rplQ, Large ribosomal subunit protein bL17, Bacillus subtilis

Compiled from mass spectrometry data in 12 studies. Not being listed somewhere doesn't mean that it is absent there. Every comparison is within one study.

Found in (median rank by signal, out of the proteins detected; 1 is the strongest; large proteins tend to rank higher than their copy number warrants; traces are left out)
* cultured cells  rank 44 of 1700 (8 studies, middle half 26 to 140)
* spores  rank 340 of 1500 (2 studies, 180 to 500)

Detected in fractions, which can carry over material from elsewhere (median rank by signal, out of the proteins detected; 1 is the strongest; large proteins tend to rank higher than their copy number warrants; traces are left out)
* cultured cells, soluble fraction  rank 42 of 1700 (1 study)
* cultured cells, cytosol  rank 83 of 930 (2 studies, 71 to 95)

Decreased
* Bacillus subtilis PY79 wild-type cells | 3% ethanol (60 min) vs untreated | 1.8-fold (n=3)
* Bacillus subtilis PY79 cells with clean deletion of rsbRA-rsbS and all other stressosome components | 3% ethanol (60 min) vs untreated, in stressosome deletion strain | 1.5-fold (n=3)
* Bacillus subtilis 168 cells grown in LB | transition phase vs late exponential phase, wild type | 2-fold (n=4)